# PA14_51840, Probable cold-shock protein in Pseudomonas aeruginosa [A0A0H2Z7Q7]

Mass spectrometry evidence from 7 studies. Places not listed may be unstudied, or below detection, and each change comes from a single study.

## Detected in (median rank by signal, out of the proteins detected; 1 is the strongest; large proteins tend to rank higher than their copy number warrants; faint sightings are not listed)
* cultured cells  rank 890 of 2500 (6 studies, 530 to 1100)

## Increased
* nutrient-replete growth vs 48 h nitrogen starvation, in Pseudomonas aeruginosa UCBPP-PA14 cells in MOPS minimal medium: 1.9-fold (n=4)

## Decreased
* 6 h vs 1 h of growth, in Pseudomonas aeruginosa PA14 liquid cultures: 1.5-fold (n=4)
* 10 h vs 1 h of growth, in Pseudomonas aeruginosa PA14 liquid cultures: 2-fold (n=4)